## LOC100788164, Aspartate--tRNA ligase in Glycine max

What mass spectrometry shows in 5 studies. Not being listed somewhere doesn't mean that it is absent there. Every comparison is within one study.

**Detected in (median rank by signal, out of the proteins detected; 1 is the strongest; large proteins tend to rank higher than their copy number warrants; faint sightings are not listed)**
  alternative protein food  rank 1200 of 4300 (1 study)
  radicle  rank 1200 of 3100 (1 study)
  leaf  rank 2400 of 7200 (1 study)
  seed  rank 1700 of 3500 (1 study)
  root  rank 2500 of 5500 (1 study)

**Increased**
  flooding (2 days) vs non-flooded, in wild type [roots including hypocotyl of 4-day-old soybean seedlings, cultivar Enrei]: 1.6x (n=3)
  flooding (2 days) vs non-flooded, in mutant line [roots including hypocotyl of 4-day-old soybean seedlings, flooding-tolerant mutant line]: 1.5x (n=3)